# PRR1, Serine/threonine-protein kinase PRR1 in Saccharomyces cerevisiae [P28708]

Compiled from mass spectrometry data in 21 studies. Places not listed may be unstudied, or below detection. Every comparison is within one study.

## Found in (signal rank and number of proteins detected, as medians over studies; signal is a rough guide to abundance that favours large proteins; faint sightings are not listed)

- cultured cells | no. 2000 of 3800 (19 studies, middle half 1500 to 2200)

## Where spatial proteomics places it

- cytosol | yeast cells

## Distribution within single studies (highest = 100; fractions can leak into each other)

- fractions of cultured cells: 78,000 g pellet 100, cytosol 65, 1,000 g pellet 48, 3,000 g pellet 46, down to 12,000 g pellet 33

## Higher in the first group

- Saccharomyces cerevisiae chemostat cultures at dilution rate 0.2 per hour | nitrogen limitation (C/N 50) vs carbon limitation | 1.3-fold (n=2)

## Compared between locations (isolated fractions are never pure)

- Saccharomyces cerevisiae cells expressing Elo3 bait grown in SCD complete medium | Elo3-isolated ER membranes vs whole cell lysate | 2.2-fold higher (n=3)
- Saccharomyces cerevisiae cells expressing Rtn1 bait grown in SCD complete medium | Rtn1-isolated ER membranes vs whole cell lysate | 2-fold higher (n=3)

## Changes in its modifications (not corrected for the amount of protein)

- S132 phosphorylation (P28708): Saccharomyces cerevisiae cells grown in SD medium | 8 days of starvation vs exponential growth, both untreated | quantified only in exponential untreated (n=3)
- S6 phosphorylation (P28708): Saccharomyces cerevisiae wild-type cells grown in synthetic dextrose complete medium | nitrogen starvation vs exponential growth, wild type | 2.1-fold lower (n=6)
- S9 phosphorylation (P28708): Saccharomyces cerevisiae wild-type cells grown in synthetic dextrose complete medium | nitrogen starvation vs exponential growth, wild type | 1.6-fold lower (n=6)
- T13 phosphorylation (P28708): Saccharomyces cerevisiae wild-type cells grown in synthetic dextrose complete medium | nitrogen starvation vs exponential growth, wild type | 2.8-fold lower (n=6)
- Y8 phosphorylation (P28708): Saccharomyces cerevisiae wild-type cells grown in synthetic dextrose complete medium | nitrogen starvation vs exponential growth, wild type | 2.1-fold higher (n=6)